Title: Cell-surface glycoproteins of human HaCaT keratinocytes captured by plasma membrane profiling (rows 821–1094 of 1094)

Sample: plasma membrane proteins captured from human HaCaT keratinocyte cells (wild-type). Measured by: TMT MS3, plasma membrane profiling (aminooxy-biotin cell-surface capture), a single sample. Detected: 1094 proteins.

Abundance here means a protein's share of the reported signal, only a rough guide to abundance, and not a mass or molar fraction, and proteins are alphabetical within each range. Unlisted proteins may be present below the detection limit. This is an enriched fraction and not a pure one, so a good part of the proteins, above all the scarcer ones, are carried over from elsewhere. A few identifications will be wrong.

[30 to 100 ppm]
ABCC2 [Q92887]; known location: apical cell membrane
ACLY [P53396]; known location: cytoplasm and cytosol
ACTN4 [O43707]; known location: nucleus and cytoplasm
ACVR1B [P36896]; known location: cell membrane
ADAM11 [O75078]; known location: presynaptic cell membrane and perikaryon
ADAM23 [O75077]; known location: cell membrane and secreted
ADGRG2 [Q8IZP9]; known location: apical cell membrane
AGL [P35573]; known location: cytoplasm
AK2 [P54819]; known location: mitochondrion
AMIGO1 [Q86WK6]; known location: cell membrane and perikaryon
AMY1A [P04745]
AP1G1 [O43747]; known location: Golgi and cytoplasmic vesicle
ASPH [Q12797]; known location: endoplasmic reticulum and sarcoplasmic reticulum membrane
ATP5F1B [P06576]; known location: mitochondrion
ATP6AP1 [Q15904]; known location: endoplasmic reticulum and cytoplasmic vesicle
ATP6V0A1 [Q93050]; known location: cytoplasmic vesicle and clathrin-coated vesicle membrane
ATXN10 [Q9UBB4]; known location: cytoplasm and perinuclear region
BCAP31 [P51572]; known location: endoplasmic reticulum
C1orf210 [Q8IVY1]; known location: membrane and early endosome
CA12 [O43570]; known location: membrane and cell membrane
CACNG6 [Q9BXT2]; known location: cell membrane
CASP14 [P31944]; known location: cytoplasm and nucleus
CCT2 [P78371]; known location: cytoplasm
CCT5 [P48643]; known location: cytoplasm and cytoskeleton
CD274 [Q9NZQ7]; known location: cell membrane and early endosome membrane
CD40 [P25942]; known location: cell membrane and secreted
CD81 [P60033]; known location: cell membrane and basolateral cell membrane
CKAP5 [Q14008]; known location: cytoplasm and cytoskeleton
CKB [P12277]; known location: cytoplasm and cytosol
CNBP [P62633]; known location: nucleus and cytoplasm
COLEC12 [Q5KU26]; known location: membrane
COPA [P53621]; known location: cytoplasm and Golgi
CPNE1 [Q99829]; known location: nucleus and cytoplasm
CPNE3 [O75131]; known location: nucleus and cytoplasm
CRB3 [Q9BUF7]; known location: apical cell membrane and cell junction
CTPS1 [P17812]; known location: cytoplasm and cytosol
DARS1 [P14868]; known location: cytoplasm and cytosol
DDX17 [Q92841]; known location: nucleus and nucleolus
DHCR24 [Q15392]; known location: endoplasmic reticulum and Golgi
DIP2B [Q9P265]; known location: cell projection and dendrite
DNAAF5 [Q86Y56]; known location: cytoplasm and dynein axonemal particle
DNAJC7 [Q99615]; known location: cytoplasm and nucleus
DSTN [P60981]
EIF2S2 [P20042]; known location: cytoplasm and cytosol
EIF4A3 [P38919]; known location: nucleus and cytoplasm
EIF4G2 [P78344]
ELFN2 [Q5R3F8]; known location: membrane
EMP3 [P54852]; known location: membrane
ERP44 [Q9BS26]; known location: endoplasmic reticulum
FAM171A2 [A8MVW0]; known location: membrane
FEN1 [P39748]; known location: nucleus and nucleolus
FKBP4 [Q02790]; known location: cytoplasm and cytosol
GFAP [P14136]; known location: cytoplasm
GLO1 [Q04760]
GLRX3 [O76003]; known location: cytoplasm and cytosol
GNAI2 [P04899]; known location: cytoplasm and cytoskeleton
GNB2 [P62879]; known location: cytoplasm and perinuclear region
GPM6B [Q13491]; known location: cell membrane
GPR87 [Q9BY21]; known location: cell membrane
H2AJ [Q9BTM1]; known location: nucleus and chromosome
H2BC18 [Q5QNW6]; known location: nucleus and chromosome
HM13 [Q8TCT9]; known location: endoplasmic reticulum and membrane
HS6ST2 [Q96MM7]; known location: membrane
KRT24 [Q2M2I5]
KRT73 [Q86Y46]
KRT77 [Q7Z794]
KRT78 [Q8N1N4]
KRT80 [Q6KB66]
LCP1 [P13796]; known location: cytoplasm and cytoskeleton
LDLRAD3 [Q86YD5]; known location: cell membrane
LEPR [P48357]; known location: cell membrane and basolateral cell membrane
LGALS3 [P17931]; known location: cytoplasm and nucleus
LIFR [P42702]; known location: cell membrane and secreted
LMBRD1 [Q9NUN5]; known location: endoplasmic reticulum and lysosome
LSAMP [Q13449]; known location: cell membrane
LTA4H [P09960]; known location: cytoplasm
LYZ [P61626]; known location: secreted
MARCKSL1 [P49006]; known location: cytoplasm and cytoskeleton
MCM5 [P33992]; known location: nucleus and chromosome
MMS19 [Q96T76]; known location: nucleus and cytoplasm
MYO1B [O43795]
NDST1 [P52848]; known location: Golgi
NDUFA4 [O00483]; known location: mitochondrion
NPC1 [O15118]; known location: late endosome membrane and lysosome
NUCKS1 [Q9H1E3]; known location: nucleus and chromosome
OLA1 [Q9NTK5]; known location: cytoplasm and nucleus
PCDHGB1 [Q9Y5G3]; known location: cell membrane
PDIA6 [Q15084]; known location: endoplasmic reticulum and cell membrane
PKN2 [Q16513]; known location: cytoplasm and nucleus
PLD3 [Q8IV08]; known location: endoplasmic reticulum and lysosome
PLP2 [Q04941]; known location: membrane
PLPP1 [O14494]; known location: cell membrane and apical cell membrane
PLPP3 [O14495]; known location: cell membrane and basolateral cell membrane
PLTP [P55058]; known location: secreted and nucleus
PPM1G [O15355]; known location: cytoplasm and membrane
PPP2CB [P62714]; known location: cytoplasm and nucleus
PRDX3 [P30048]; known location: mitochondrion and cytoplasm
PRG4 [Q92954]; known location: secreted
PRPF40A [O75400]; known location: nucleus
PTPRE [P23469]; known location: cell membrane and cytoplasm
RANBP1 [P43487]
RAP1BL [A6NIZ1]; known location: cell membrane and cytoplasm
RBBP7 [Q16576]; known location: nucleus
RNF150 [Q9ULK6]; known location: membrane
RNH1 [P13489]; known location: cytoplasm and nucleus
ROBO2 [Q9HCK4]; known location: membrane
RPL15 [P61313]; known location: cytoplasm
RPL17 [P18621]; known location: cytoplasm
RPL27A [P46776]; known location: cytoplasm
RPL30 [P62888]; known location: cytoplasm
RPL37 [P61927]; known location: cytoplasm
RPL7 [P18124]; known location: cytoplasm
RPS11 [P62280]; known location: cytoplasm and nucleus
RPS20 [P60866]; known location: cytoplasm
RPS25 [P62851]; known location: cytoplasm
RPS26 [P62854]; known location: cytoplasm and cytosol
RRAS2 [P62070]; known location: cell membrane and Golgi
RYK [P34925]; known location: membrane and nucleus
SBSN [Q6UWP8]; known location: secreted
SCARF2 [Q96GP6]; known location: membrane
SCN4B [Q8IWT1]; known location: cell membrane
SEC61A1 [P61619]; known location: endoplasmic reticulum
SEC63 [Q9UGP8]; known location: endoplasmic reticulum
SERINC1 [Q9NRX5]; known location: endoplasmic reticulum
SERPINE1 [P05121]; known location: secreted
SLC11A2 [P49281]; known location: early endosome membrane and apical cell membrane
SLC19A2 [O60779]; known location: cell membrane
SLC1A1 [P43005]; known location: cell membrane and apical cell membrane
SLC25A1 [P53007]; known location: mitochondrion
SLC2A3 [P11169]; known location: cell membrane and perikaryon
SLC43A1 [O75387]; known location: cell membrane and apical cell membrane
SLC44A3 [Q8N4M1]; known location: membrane
SLC44A5 [Q8NCS7]; known location: cell membrane
SLC9A7 [Q96T83]; known location: Golgi and recycling endosome membrane
SMOC1 [Q9H4F8]; known location: secreted and extracellular space
SPPL2B [Q8TCT7]; known location: cell membrane and Golgi
SRRM1 [Q8IYB3]; known location: nucleus
STRAP [Q9Y3F4]; known location: cytoplasm and nucleus
TBRG4 [Q969Z0]; known location: mitochondrion
TGFBR3 [Q03167]; known location: cell membrane and secreted
TGM3 [Q08188]; known location: cytoplasm
TGOLN2 [O43493]; known location: cell membrane and Golgi
TLR5 [O60602]; known location: cell membrane
TMC7 [Q7Z402]; known location: membrane
TMEM117 [Q9H0C3]; known location: cell membrane
TMEM179B [Q7Z7N9]; known location: membrane
TMEM248 [Q9NWD8]; known location: membrane
TMEM25 [Q86YD3]; known location: cell membrane and secreted
TMEM51 [Q9NW97]; known location: membrane
TMEM9 [Q9P0T7]; known location: lysosome and late endosome membrane
TMPRSS11E [Q9UL52]; known location: cell membrane and secreted
TNFRSF10A [O00220]; known location: cell membrane and membrane raft
TNPO2 [O14787]; known location: cytoplasm and nucleus
TPRA1 [Q86W33]; known location: membrane
TREML2 [Q5T2D2]; known location: cell membrane
TSPAN3 [O60637]; known location: membrane
TSPAN7 [P41732]; known location: membrane
TXLNA [P40222]
UBAP2L [Q14157]; known location: nucleus and chromosome
VAMP2 [P63027]; known location: cytoplasmic vesicle and secretory vesicle
VCL [P18206]; known location: cell membrane and cell junction
VCP [P55072]; known location: cytoplasm and cytosol
VPS26A [O75436]; known location: cytoplasm and endosome membrane
VPS35 [Q96QK1]; known location: cytoplasm and membrane
XRCC6 [P12956]; known location: nucleus and chromosome
YIPF5 [Q969M3]; known location: endoplasmic reticulum and Golgi
YWHAH [Q04917]
ZC3HAV1 [Q7Z2W4]; known location: cytoplasm and nucleus

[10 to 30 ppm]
ABCD3 [P28288]; known location: peroxisome
ABCF1 [Q8NE71]; known location: cytoplasm and nucleus
ACAA2 [P42765]; known location: mitochondrion
ACVR2B [Q13705]; known location: cell membrane
ADIPOR1 [Q96A54]; known location: cell membrane
AIFM1 [O95831]; known location: mitochondrion and cytoplasm
ANO9 [A1A5B4]; known location: cell membrane and endoplasmic reticulum
ANXA7 [P20073]
ASIC1 [P78348]; known location: cell membrane and postsynaptic cell membrane
ATP5MF [P56134]; known location: mitochondrion
BOLA2 [Q9H3K6]; known location: cytoplasm and nucleus
BTC [P35070]; known location: secreted and extracellular space
CD70 [P32970]; known location: cell membrane
CLCN3 [P51790]; known location: early endosome membrane and late endosome membrane
CNP [P09543]; known location: membrane and melanosome
CNTNAP2 [Q9UHC6]; known location: membrane and cell projection
COL1A1 [P02452]; known location: secreted and extracellular space
COPG2 [Q9UBF2]; known location: cytoplasm and cytosol
CXCR4 [P61073]; known location: cell membrane and cell junction
DMBT1 [Q9UGM3]; known location: secreted
DNAJB1 [P25685]; known location: cytoplasm and nucleus
EDNRA [P25101]; known location: cell membrane
EIF3CL [B5ME19]; known location: cytoplasm
EIF3E [P60228]; known location: cytoplasm and nucleus
EIF3K [Q9UBQ5]; known location: nucleus and cytoplasm
EPS15 [P42566]; known location: cytoplasm and cell membrane
ETFA [P13804]; known location: mitochondrion
F10 [P00742]; known location: secreted
FDFT1 [P37268]; known location: endoplasmic reticulum
FZD8 [Q9H461]; known location: membrane and Golgi
GTF2I [P78347]; known location: cytoplasm and nucleus
H3-4 [Q16695]; known location: nucleus and chromosome
HDGF [P51858]; known location: nucleus and cytoplasm
HNRNPA1 [P09651]; known location: nucleus and cytoplasm
HNRNPA2B1 [P22626]; known location: nucleus and nucleoplasm
HNRNPH1 [P31943]; known location: nucleus and nucleoplasm
IGDCC4 [Q8TDY8]; known location: cell membrane
IPO4 [Q8TEX9]; known location: cytoplasm and nucleus
ITGB3 [P05106]; known location: cell membrane and cell projection
KIAA0319L [Q8IZA0]; known location: cytoplasmic granule membrane and Golgi
LMNA [P02545]; known location: nucleus and nucleoplasm
LRFN4 [Q6PJG9]; known location: membrane
LSR [Q86X29]; known location: cell membrane and cell junction
MAP4K4 [O95819]; known location: cytoplasm
MEGF8 [Q7Z7M0]; known location: membrane
MIF [P14174]; known location: secreted and cytoplasm
MSN [P26038]; known location: cell membrane and cytoplasm
NCAM2 [O15394]; known location: cell membrane
NHERF1 [O14745]; known location: cytoplasm and apical cell membrane
NPTX1 [Q15818]; known location: secreted and cytoplasmic vesicle
OPA1 [O60313]; known location: mitochondrion
PAICS [P22234]
PARM1 [Q6UWI2]; known location: cell membrane and Golgi
PFAS [O15067]; known location: cytoplasm
PHB1 [P35232]; known location: mitochondrion and nucleus
PHB2 [Q99623]; known location: mitochondrion and cytoplasm
PLSCR1 [O15162]; known location: cell membrane and nucleus
PNISR [Q8TF01]; known location: nucleus
QARS1 [P47897]; known location: cytoplasm and cytosol
RPL22 [P35268]; known location: cytoplasm
RPS19 [P39019]; known location: cytoplasm and nucleus
RPS24 [P62847]; known location: cytoplasm and nucleus
RSRC2 [Q7L4I2]
S1PR2 [O95136]; known location: cell membrane
SAE1 [Q9UBE0]; known location: nucleus
SDC2 [P34741]; known location: membrane
SERPINB6 [P35237]; known location: cytoplasm
SF3B1 [O75533]; known location: nucleus
SH3BP4 [Q9P0V3]; known location: membrane and clathrin-coated pit
SLAMF7 [Q9NQ25]; known location: membrane
SMO [Q99835]; known location: cell membrane and cell projection
SND1 [Q7KZF4]; known location: cytoplasm and nucleus
SNX27 [Q96L92]; known location: early endosome membrane and cytoplasm
SRRT [Q9BXP5]; known location: nucleus and nucleoplasm
SRSF2 [Q01130]; known location: nucleus and nucleoplasm
SRSF7 [Q16629]; known location: nucleus and cytoplasm
SSR3 [Q9UNL2]; known location: endoplasmic reticulum
SSTR2 [P30874]; known location: cell membrane and cytoplasm
ST13 [P50502]; known location: cytoplasm
SUPT16H [Q9Y5B9]; known location: nucleus and chromosome
TBXA2R [P21731]; known location: cell membrane
THOP1 [P52888]; known location: cytoplasm
TIMM50 [Q3ZCQ8]; known location: mitochondrion and nucleus
TMEM184B [Q9Y519]; known location: membrane
TMEM63C [Q9P1W3]; known location: endoplasmic reticulum and cell membrane
TMEM67 [Q5HYA8]; known location: cell membrane and endoplasmic reticulum
TNPO3 [Q9Y5L0]; known location: nucleus and cytoplasm
TOMM20 [Q15388]; known location: mitochondrion
TSPAN18 [Q96SJ8]; known location: membrane
UBA2 [Q9UBT2]; known location: cytoplasm and nucleus
USP5 [P45974]; known location: cytoplasm and stress granule
USP9X [Q93008]; known location: cytoplasm and cytosol
VARS1 [P26640]
XK [P51811]; known location: endoplasmic reticulum

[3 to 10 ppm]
FAM174B [Q3ZCQ3]; known location: cell membrane and Golgi
FHL1 [Q13642]; known location: cytoplasm and nucleus
GNAI3 [P08754]; known location: cytoplasm and cell membrane
JAM2 [P57087]; known location: cell membrane and cell junction
KRT74 [Q7RTS7]
MGRN1 [O60291]; known location: early endosome and cytoplasm
RFTN1 [Q14699]; known location: cell membrane and cytoplasm
RPRM [Q9NS64]; known location: cytoplasm and membrane
SLC16A2 [P36021]; known location: cell membrane and apical cell membrane
SLC25A20 [O43772]; known location: mitochondrion
YES1 [P07947]; known location: cell membrane and cytoplasm

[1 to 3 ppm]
NXPE2 [Q96DL1]; known location: membrane